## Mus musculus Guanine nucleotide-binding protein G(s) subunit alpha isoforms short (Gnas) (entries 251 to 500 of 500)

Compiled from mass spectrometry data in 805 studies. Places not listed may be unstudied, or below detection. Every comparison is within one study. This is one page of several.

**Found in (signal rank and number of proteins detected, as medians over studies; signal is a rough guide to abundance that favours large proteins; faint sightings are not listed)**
  liver; #1800 of 5100 (76 studies, middle half 1500 to 2100)
  peritoneal exudate cells; #1700 of 4700 (1 study)
  femur; #2000 of 6200 (1 study)
  immortalized bone marrow-derived macrophages; #1700 of 4400 (5 studies, 1300 to 1800)
  testis; #2000 of 6600 (6 studies, 1500 to 2400)
  B16-F10 cells; #2200 of 7400 (1 study)
  colon epithelial cells; #1700 of 4700 (5 studies, 1700 to 3000)
  pre-B cells; #1400 of 3000 (2 studies, 1300 to 1500)
  B cells; #2000 of 6000 (3 studies, 1300 to 2700)
  cortical astrocytes; #2100 of 6500 (1 study)
  hippocampal CA pyramidal cell layer; #1600 of 3800 (1 study)
  2-cell embryo; #1300 of 2200 (1 study)
  4-cell embryo; #1600 of 3600 (2 studies, 1400 to 1800)
  RAW264.7 cells; #1900 of 5300 (3 studies, 860 to 2300)
  distal colon; #2100 of 6000 (1 study)
  8-cell embryo; #1700 of 3900 (2 studies, 1600 to 1800)
  proximal colon; #2100 of 5900 (1 study)
  primary hepatocytes; #1900 of 4900 (2 studies, 1600 to 2200)
  CT26 cells; #1300 of 2100 (1 study)
  bone marrow pro/pre-B cells; #1800 of 4200 (1 study)
  pelvis; #2200 of 6100 (1 study)
  metaphase II oocytes; #1100 of 1600 (1 study)
  fetal liver HSPCs; #1600 of 3300 (1 study)
  dorsal root ganglion macrophages; #1200 of 1900 (1 study)
  Hoxb8-derived neutrophils; #1700 of 3900 (1 study)
  intestine; #2400 of 7600 (3 studies, 2100 to 2600)
  bone marrow-derived macrophages (Mus musculus with Mycobacterium avium); #1300 of 2100 (1 study)
  hematopoietic progenitor cells; #2300 of 6600 (1 study)
  skin; #1500 of 2700 (3 studies, 540 to 1700)
  small intestine; #2200 of 6000 (2 studies, 2100 to 2400)
  small intestine epithelium; #2000 of 4900 (1 study)
  lineage-negative bone marrow cells; #1900 of 4000 (1 study)
  spleen T cells; #1700 of 3300 (1 study)
  blastocyst; #2200 of 5100 (2 studies, 1800 to 2500)
  marginal zone B cells; #2100 of 4900 (1 study)
  splenic marginal zone B cells; #2100 of 4900 (1 study)
  saliva; #1600 of 2700 (1 study)
  reticulocytes; #1400 of 2000 (1 study)
  AML cells; #2300 of 5600 (1 study)
  GT1-7 cells; #1900 of 3700 (1 study)
  dentate gyrus granule cell layer; #1900 of 3700 (1 study)
  gastruloids; #2200 of 5000 (1 study)
  activated B cells; #2800 of 7800 (2 studies, 2500 to 3100)
  spleen B cells; #2400 of 5900 (2 studies, 2400 to 2500)
  leukemia stem cells; #2500 of 6100 (2 studies, 1800 to 3200)
  oocytes and preimplantation embryos; #1600 of 2600 (1 study)
  MPC3 cells; #1600 of 2500 (1 study)
  J774A.1 cells; #2500 of 5900 (1 study)
  forebrain excitatory neurons; #2300 of 4700 (1 study)
  NSC-34 cells; #2700 of 6300 (1 study)
  embryonic stem cells; #2500 of 5200 (20 studies, middle half 1800 to 3100)
  RAW264.7 cells (Mus musculus with Streptococcus suis); #1900 of 2800 (1 study)
  pluripotent stem cells; #3000 of 7000 (1 study)
  osteoclasts; #2100 of 3400 (1 study)
  Paneth cells (Mus musculus with Salmonella enterica); #2500 of 4600 (1 study)
  Hoxb8 progenitor cells; #2600 of 4800 (1 study)
  induced regulatory T cells; #2300 of 3800 (1 study)
  Paneth cells; #2600 of 4600 (1 study)
  CGR8 cells; #3000 of 6000 (1 study)
  N9 microglia; #3300 of 6300 (1 study)
  spermatogonia; #3700 of 7300 (1 study)
  bone marrow inflammatory monocytes; #3600 of 6700 (1 study)
  BMA3.1A7 cells; #3300 of 5500 (1 study)
  blood progenitor cells; #4100 of 8300 (1 study)
  hippocampal graft (Homo sapiens with Mus musculus); #4000 of 7600 (1 study)

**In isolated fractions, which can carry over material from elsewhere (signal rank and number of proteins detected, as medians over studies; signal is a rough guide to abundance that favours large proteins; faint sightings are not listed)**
  striatum, synaptosomes; #64 of 7800 (1 study)
  4T1 cells, small extracellular vesicles; #47 of 3300 (2 studies, 15 to 79)
  E0771 LM2 cells, plasma membrane; #53 of 3300 (1 study)
  brain endothelial cells, extracellular vesicles; #130 of 4900 (1 study)
  T-cell blasts, T-cell immunological synaptosomes; #110 of 3300 (1 study)
  spinal cord, insoluble fraction; #130 of 3800 (1 study)
  tail tendon, high salt/SDS extract; #76 of 1100 (1 study)
  TKE2 cells, extracellular vesicles; #83 of 1200 (1 study)
  B16-F10 cells, extracellular vesicles; #93 of 1400 (2 studies, 42 to 140)
  4T1 cells, big extracellular vesicles; #66 of 620 (1 study)
  cultured cancer cell lines, extracellular vesicles; #99 of 1400 (1 study)
  dermal microvascular endothelial cells, extracellular vesicles; #160 of 3300 (1 study)
  B16-F1R2 cells, extracellular vesicles; #110 of 1500 (1 study)
  small intestinal epithelial cells, membranes; #230 of 6400 (1 study)
  mesothelial cells, membranes; #260 of 6000 (1 study)
  B16-F1 cells, extracellular vesicles; #130 of 1500 (1 study)
  lung, extracellular vesicles; #180 of 2600 (1 study)
  brain and spinal cord, myelin; #240 of 4400 (1 study)
  adipocytes, extracellular vesicles; #160 of 1800 (1 study)
  splenic dendritic cells, plasma membrane; #140 of 1400 (1 study)
  Melan-A cells, extracellular vesicles; #110 of 830 (1 study)
  4T1 cells, extracellular vesicles; #130 of 1100 (1 study)
  MC3T3-E1 cells, matrix vesicles; #170 of 1600 (1 study)
  bone marrow-derived macrophages, phagosomes; #200 of 2100 (1 study)
  K7M2 cells, extracellular vesicles; #120 of 700 (1 study)
  forebrain, integral membranes; #200 of 1900 (1 study)
  brain microvessels, microvascular fragments; #460 of 9100 (1 study)
  brain, myelin; #170 of 1000 (3 studies, 66 to 220)
  sciatic nerve, myelin; #170 of 1000 (1 study)
  brain, extracellular vesicles; #250 of 2100 (3 studies, 170 to 310)
  4T1 cells, microvesicles; #120 of 460 (1 study)
  gonadal white adipocytes, culture medium; #470 of 6900 (1 study)
  67NR cells, extracellular vesicles; #130 of 510 (1 study)
  T-cell blasts, exosomes; #340 of 3100 (1 study)
  frontal cortex, synaptosomes; #340 of 3000 (1 study)
  cytotoxic T cells, extracellular vesicles; #240 of 1500 (1 study)
  hepatic stellate cells, membranes; #400 of 3900 (1 study)
  lung, integral membranes; #300 of 2200 (1 study)
  C2C12 cells, extracellular vesicles; #150 of 540 (1 study)
  HCA1 hepatocellular carcinoma cells, extracellular vesicles; #160 of 560 (1 study)
  cortical neuron neurites, neurites; #500 of 4500 (1 study)
  spleen, integral membranes; #350 of 2200 (1 study)
  kidney, integral membranes; #320 of 1700 (1 study)
  hippocampus, P2 membrane fraction; #410 of 2900 (1 study)
  heart, mitochondria; #330 of 1900 (2 studies, 100 to 570)
  heart, integral membranes; #260 of 1100 (1 study)
  cerebellum, synaptic membranes; #430 of 3000 (1 study)
  MH-S cells, extracellular vesicles; #520 of 4300 (1 study)
  retina, membranes; #520 of 4200 (1 study)
  brain, membranes; #510 of 3900 (3 studies, 500 to 510)
  urinary bladder, integral membranes; #350 of 1800 (1 study)
  C2C12 cells, nucleus; #640 of 5800 (1 study)
  cortical neuron soma, soma; #660 of 5800 (1 study)
  brown adipose tissue, mitochondria; #300 of 1100 (4 studies, 230 to 460)
  brown adipocytes, mitochondria; #500 of 3200 (1 study)
  cerebral cortex, synaptosomes; #810 of 8100 (1 study)
  hippocampus, synaptic membranes; #490 of 2900 (1 study)
  GT1-7 cells, light organelle pellet; #550 of 3500 (1 study)
  gastrocnemius muscle, soluble fraction; #610 of 4300 (1 study)
  skeletal muscle, integral membranes; #320 of 1100 (1 study)
  inferior colliculus, synaptosome-enriched P2 fraction; #660 of 4700 (1 study)
  heart, membranes; #600 of 3800 (2 studies, 560 to 640)
  lung, nuclear extract; #850 of 7400 (1 study)
  cerebellar neurons, axons; #340 of 1100 (1 study)
  embryonic fibroblasts, membranes; #620 of 3700 (1 study)
  kidney, extracted fraction; #500 of 2300 (1 study)
  brain, synaptoneurosomes; #680 of 4300 (1 study)
  bone marrow, membranes; #960 of 8500 (1 study)
  tail tendon, soluble fraction; #540 of 2600 (1 study)
  synaptosomes; #580 of 3000 (1 study)
  hippocampus, synaptosomes; #600 of 3100 (5 studies, 380 to 870)
  prefrontal cortex, synaptic membranes; #610 of 3100 (1 study)
  brain, mitochondria; #560 of 2400 (1 study)
  SCLC cells, extracellular vesicles; #610 of 2300 (1 study)
  hippocampus, FACS-sorted mossy fiber synaptosomes; #640 of 2400 (1 study)
  cerebral cortex, synaptoneurosomes; #970 of 5500 (2 studies, 640 to 1300)
  stem cells, chromatin; #860 of 4300 (1 study)
  C2C12 cells, cytoplasm; #1100 of 6900 (1 study)
  iKras PDAC cells, OOPS organic phase; #740 of 2600 (1 study)
  small intestinal epithelial cells, cytosol; #1000 of 4900 (1 study)
  striatum, synaptic membranes; #800 of 3000 (1 study)
  liver, cytoplasm; #1200 of 6600 (1 study)
  GT1-7 cells, mitochondria; #890 of 3400 (1 study)
  heart left ventricle, soluble fraction; #960 of 3800 (1 study)
  skeletal muscle, soluble fraction; #870 of 3100 (1 study)
  cerebral cortex, cytosol; #1800 of 8200 (1 study)
  hippocampus, cytosol; #1900 of 7800 (1 study)
  bone marrow, cytoplasm; #2200 of 8000 (1 study)
  kidney, nuclear extract; #2100 of 7200 (1 study)

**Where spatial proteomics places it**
  plasma membrane; liver, E14TG2a cells

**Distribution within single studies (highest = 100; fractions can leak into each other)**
  brain 100, kidney 80, liver 45
  intestinal smooth muscle 100, intestinal crypt (Paneth cell-enriched) 32, intestinal villus 24
  tendon 100, muscle-tendon junction 30, skeletal muscle 22
  cultured microglia 100, microglia 28, BV-2 cells 21
  brain 100, kidney 67, liver 46
  brain 100, subcutaneous white adipose tissue 92, gonadal adipose tissue 90, heart 66, down to small intestine 17
  dorsal spinal cord 100, sciatic nerve 100, dorsal root ganglion 65, paw skin 23
  fractions of 4T1 cells: blebbisomes 100, small extracellular vesicles 98, motile vesicles 92, large extracellular vesicles 87, down to 2800 g pellet 43

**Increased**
  day 15 vs day 13 — amniotic fluid of mouse fetuses — 2× (n=3)
  TLR9 ligand added vs none, in wild-type B cells stimulated with anti-IgM and anti-CD40 — splenic CD23+ B cells from mice, purified and stimulated in vitro — 1.8× (n=4)
  TLR9 ligand added vs none, in Rock1 knockout B cells stimulated with anti-IgM and anti-CD40 — splenic CD23+ B cells from mice, purified and stimulated in vitro — 1.8× (n=4)
  mTOR inhibitor (5 days) vs normal E4.5 — single pre-implantation mouse embryos — 1.7× (n=4)
  24 h starvation vs untreated — cultured Kras-driven mouse cancer cells (PMXS vector control line) — 1.3× (n=3)
  ZNG1 mutant vs wild type, both with Beng50 — cultured mouse cells with mutant ZNG1 vs cultured mouse cells with wild-type ZNG1 — 1.5× (n=4)
  CYLD-deficient vs wild-type, day 3 of reprogramming — mouse embryonic fibroblasts and early iPSC colonies during reprogramming with Yamanaka factors — 1.5× (n=3)
  CYLD-deficient vs wild-type, day 4 of reprogramming — mouse embryonic fibroblasts and early iPSC colonies during reprogramming with Yamanaka factors — 1.8× (n=3)
  72 h of epiblast-like cell induction vs untreated — mouse embryonic stem cells (E14TG2a) differentiated towards epiblast-like cells — 1.6× (n=4)
  serum/LIF steady state vs 2iL ground state — mouse E14Tg2a embryonic stem cells — 2.1× (n=3)
  2iL to serum/LIF for 1 day vs 2iL — mouse E14Tg2a embryonic stem cells — 1.6× (n=3)
  PD0325901 only (CHIR99021 withdrawn) for 3 days vs 2iL — mouse E14Tg2a embryonic stem cells — 1.9× (n=3)
  120 h vs 0 h — mouse embryonic stem cell-derived gastruloids — 2.1× (n=3)
  day 4 neutrophils vs day 0 progenitors, control cells — neutrophils differentiated from mouse Hoxb8 cells for 4 days vs mouse Hoxb8 cell-derived progenitors, before differentiation — 2.1× (n=3)
  postnatal day 1 vs embryonic day 15.5, wild type — whole lenses of postnatal day 1 C57BL/6J mice vs whole lenses of embryonic day 15.5 C57BL/6J mice — 1.4× (n=3)
  postnatal day 30 vs postnatal day 1, wild type — whole lenses of postnatal day 30 C57BL/6J mice vs whole lenses of postnatal day 1 C57BL/6J mice — 1.6× (n=3)
  IMT vs vehicle, both on a high-fat diet — liver tissue of adult male C57BL/6N mice on a high-fat diet — 1.5× (n=3)
  E17 vs E15.5 — polysome fraction from neocortex of CD-1 mice — 1.6× (n=3)
  postnatal day 5 vs day 2 — oocytes isolated from mouse ovaries — 16× (n=6)
  postnatal day 10 vs day 5 — oocytes isolated from mouse ovaries — 1.8× (n=6)
  24 h 2D culture of primary hepatocytes vs whole liver — primary hepatocytes isolated from liver of adult male C57BL/6NTac mice and 2D-cultured vs liver of adult male C57BL/6NTac mice — 1.7× (n=8)
  IFN-γ activation vs resting — phagosomes isolated from RAW264.7 mouse macrophages — 2.2× (n=3)
  round spermatids vs late diplotene spermatocytes — sorted male germ cells from mouse testis — 1.6× (n=3)
  zygotene vs leptotene spermatocytes — sorted male germ cells from mouse testis — 3× (n=3)
  early pachytene vs zygotene spermatocytes — sorted male germ cells from mouse testis — 5.1× (n=3)
  human aromatase overexpression (AROM+) vs wild type — testis of 11-month-old male mice — 1.8× (n=3)

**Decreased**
  day 17 vs day 15 — amniotic fluid of mouse fetuses — 3× (n=3)
  blastocyst vs full-grown oocyte — blastocysts from C57BL/6J female x PWK/PhJ male mice, cultured in vitro from 8-cell embryos vs full-grown oocytes of C57BL/6J female mice — 4× (n=2)
  leukemia with homozygous mutant IL7R vs control pro/pre-B cells — sorted CD45-intermediate B220-intermediate IgM-negative pro- and pre-B cell precursors from bone marrow of mice — 1.6× (n=3)
  DSS colitis day 10 vs healthy — decellularized extracellular matrix of colon from mice — 1.5× (n=5)
  wild-type C. rodentium-attached cells (6 dpi) vs uninfected — EpCAM+ colonic epithelial cells sorted from distal colon of C57BL/6 mice — 1.4× (n=3)
  CRM12 C. rodentium-attached cells (6 dpi) vs uninfected — EpCAM+ colonic epithelial cells sorted from distal colon of C57BL/6 mice — 1.4× (n=3)
  8 weeks high-fat diet vs 8 weeks regular chow — epididymal visceral white adipose tissue of mice — 1.8× (n=5)
  4 weeks high-fat diet then 4 weeks chow vs 8 weeks regular chow — epididymal visceral white adipose tissue of mice — 2.4× (n=5)
  COX10 knockout vs wild type — gastrocnemius muscle of adult male mice — 1.6× (n=3)
  medium from Atg7 knockout adipocytes vs medium from wild type adipocytes, both on high-fat diet — medium conditioned for 24 h by gonadal white adipose tissue adipocytes from high-fat-diet-fed mice — 3.2× (n=4)
  liver-specific Lonp1 knockout vs wild type — liver of mice — 1.7× (n=3)
  32 °C vs 37 °C, both in 350 mOsm/l medium — quiescent primary lung fibroblasts from mice, grown to confluence in culture — 1.3× (n=2)
  Mettl9 knockout vs wild type — neural stem cells differentiated in culture from mouse E14 embryonic stem cells — 2× (n=3)
  valinomycin vs vehicle — mouse NIH-3T3 fibroblasts — 1.9× (n=3)
  valinomycin with oleic acid vs valinomycin alone — mouse NIH-3T3 fibroblasts — 2.3× (n=3)
  postnatal day 15 vs day 10 — oocytes isolated from mouse ovaries — 1.6× (n=6)
  beta-cell Atg7 knockout vs littermate control — islets of Langerhans from young adult mice — 1.4× (n=3)
  Pkp2 conditional knockout vs control — right ventricle of mice — 1.4× (n=5)
  chronic hypoxia vs standard chow diet (normoxia) — right ventricle of adult mice — 1.6× (n=4)
  early diplotene vs late pachytene spermatocytes — sorted male germ cells from mouse testis — 2.8× (n=3)
  retinoic acid (36 h) vs untreated — in vitro cultured undifferentiated spermatogonia from mouse testis — 1.4× (n=3)

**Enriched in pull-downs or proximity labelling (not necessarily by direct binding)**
  anti-EZH2 pull-down vs IgG control — immunoprecipitates from the cytoplasmic fraction of mouse B16 melanoma cells — quantified only in EZH2 IP (n=3)
  Twinkle-APEX2 vs empty vector — APEX2 proximity-labelling streptavidin pull-downs from mouse C2C12 myoblasts — quantified only in Twinkle-APEX2 (n=3)
  with biotin-phenol vs without biotin-phenol, wild-type TBK1 — streptavidin pull-downs of protease-protected autophagosome content from APEX2-LC3B-expressing mouse embryonic fibroblasts — 3× (n=4, technical repeats)
  BirA*-LSD1 pull-down vs BirA*-NLS, retinoic acid for 24 h — streptavidin pull-downs from mouse embryonic stem cells stably expressing BirA* fusion proteins — 3.6× (n=4)
  EU-labelled vs no-EU control, 2 h of NANOG degradation — EU-RNA click-chemistry pull-downs from mouse embryonic stem cells — quantified only in EU 2 h (n=3)
  EGFP-Fis1 pull-down vs EGFP-OMP25 pull-down — anti-GFP pull-downs from mouse fibroblasts expressing EGFP-tagged bait — 3.5× (n=3)
  hydroxylamine-treated vs no-hydroxylamine control, untreated cells — acyl-biotin exchange pull-downs from immortalized mouse bone marrow-derived macrophages — quantified only in untreated HA+ (n=3)
  hydroxylamine-treated vs no-hydroxylamine control, LPS-stimulated cells — acyl-biotin exchange pull-downs from immortalized mouse bone marrow-derived macrophages — 17× (n=3)
  APEX2 labeling vs APEX2-negative control — streptavidin pull-downs from medial forebrain bundle of adult mice with APEX2 expressed in dopaminergic neurons — quantified only in MFB APEX2 (n=4)
  biotin added vs no biotin, after yeast cell uptake — streptavidin pull-downs from mouse MuTuDC dendritic cells expressing TurboID-IRAP — quantified only in with biotin (n=4)
  B2 SINE 5' fragment RNA pull-down vs biotin-only pull-down — sciatic nerve axoplasm of mice, pulled down with biotinylated RNA — 2.8× (n=3)
  B2 SINE 3' fragment RNA pull-down vs biotin-only pull-down — sciatic nerve axoplasm of mice, pulled down with biotinylated RNA — 2.3× (n=3)
  APEX2 labeling vs APEX2-negative control — streptavidin pull-downs from ventral midbrain of adult mice with APEX2 expressed in dopaminergic neurons — 5.4× (n=4)

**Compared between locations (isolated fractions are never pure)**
  brain capillary fraction vs whole brain lysate — Mus musculus — 1.9× lower (n=4)
  isolated brain endothelial cells vs full brain tissue — Mus musculus — 1.9× higher (n=4)
  cTECs vs mTECs — Mus musculus — 1.3× higher (n=3)
  dorsal spinal cord vs dorsal root ganglia — Mus musculus — 1.5× higher (n=6)
  BFP-positive vs reporter-negative cells — FACS-sorted cells from mouse embryonic stem cell-derived gastruloids — 1.9× lower (n=3)
  crypt region (Paneth cell-enriched) vs smooth muscle — laser-capture microdissected regions of mouse small intestine — 2.8× lower (n=3)
  kidney vs brain — Mus musculus — 1.5× lower (n=2)
  liver vs brain — Mus musculus — 2.2× lower (n=2)
  lung vs liver — Mus musculus membranes — 9.2× higher (n=3)
  lung vs liver, ZT7 — Mus musculus nuclear extract — 4× higher (n=3)
  lung vs liver, ZT10 — Mus musculus nuclear extract — 3.1× higher (n=3)
  mesangial cells vs endothelial cells — Mus musculus — 1.7× higher (n=5)
  sorted mast cells vs total peritoneal exudate cells — Mus musculus — 3.3× higher (n=6)
  TIS vs parental cell lysate — Mus musculus T-cell blasts — 32× higher (n=3)
  exosomes vs parental cell lysate — Mus musculus T-cell blasts — 11× higher (n=3)
  TIS vs parental cell lysate — Mus musculus T-cell blasts — 17× higher (n=3)
  exosomes vs parental cell lysate — Mus musculus T-cell blasts — 13× higher (n=3)
  tendon vs central muscle — soleus muscle of mice, dissected into parts — 4.6× higher (n=4)
  tendon vs muscle-tendon junction — soleus muscle of mice, dissected into parts — 3.1× higher (n=4)

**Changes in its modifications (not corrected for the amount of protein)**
  S1091 phosphorylation (Q6R0H7): dexamethasone vs untreated, both unstimulated — mouse 3T3-L1 adipocytes differentiated in culture — 4.1× lower (n=4)
  S352 phosphorylation (P63094): JAK2 V617F vs wild-type JAK2, both untreated — mouse Ba/F3 pro-B cells expressing JAK2 — 3.4× lower (n=4)
  S352 phosphorylation (P63094): EPO vs untreated, wild-type JAK2 — mouse Ba/F3 pro-B cells expressing JAK2 — 2× lower (n=4)
  S352 phosphorylation (P63094): quizartinib (24 h) vs untreated — mouse Ba/F3 cells expressing FLT3-ITD with the insertion in the juxtamembrane domain — 1.6× higher (n=4)
  S352 phosphorylation (P63094): 32 °C vs 37 °C, both in 350 mOsm/l medium — quiescent primary lung fibroblasts from mice, grown to confluence in culture — 1.8× lower (n=2)
  S995 phosphorylation (Q5JWF2): 4OHT induction of cRAF-ErT2 (2 h) vs non-induced, both with DMSO — Erk1-knockout, Erk2-null mouse embryonic stem cells expressing analogue-sensitive Erk2 Q103A and inducible cRAF-ErT2 — 1.7× lower (n=3)
  Y1036 phosphotyrosine (Q6R0H7-4): Fgfr2 lacking exon 18 vs full-length Fgfr2 — mouse NMuMG mammary epithelial cells stably expressing the indicated construct — 3× higher (n=3)